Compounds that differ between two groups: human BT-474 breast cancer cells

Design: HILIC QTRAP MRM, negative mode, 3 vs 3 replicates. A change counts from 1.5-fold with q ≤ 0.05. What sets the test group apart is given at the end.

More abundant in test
molecule,fold,same direction in
Malonic acid,130×,3/3
Malonyl-CoA,17×,3/3
Succinic acid,3.7×,3/3
Succinyl-CoA,2.5×,3/3
Propionyl-CoA,1.7×,3/3
Acetyl-CoA,1.6×,3/3

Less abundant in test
name,fold,same direction in
Butyryl-CoA,11×,3/3
Lauroyl-CoA,5.1×,3/3
Myristoyl-CoA,4.1×,3/3
Palmitoyl-CoA,3.7×,3/3
Palmitoleoyl-CoA,2.3×,3/3
Pyruvic acid,2.2×,3/3
GSSG,1.8×,3/3
Myristic acid,1.7×,3/3

What differed: 200 nM GSK2194069 vs vehicle control. BT-474 human breast cancer cells were treated for 24 h with 200 nM GSK2194069 or with DMSO vehicle, and their intracellular metabolites were measured by negative-mode HILIC mass spectrometry. GSK2194069 inhibits fatty acid synthase (FASN), which condenses acetyl-CoA with malonyl-CoA to make palmitate.

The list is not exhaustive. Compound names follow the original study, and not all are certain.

Malonate and malonyl-CoA accumulate strongly, and succinate and succinyl-CoA rise as well. Butyryl-, lauroyl-, myristoyl- and palmitoyl-CoA fall, as expected when malonyl-CoA is no longer consumed for chain elongation. Malonate is a known inhibitor of succinate dehydrogenase, which fits the rise in succinate.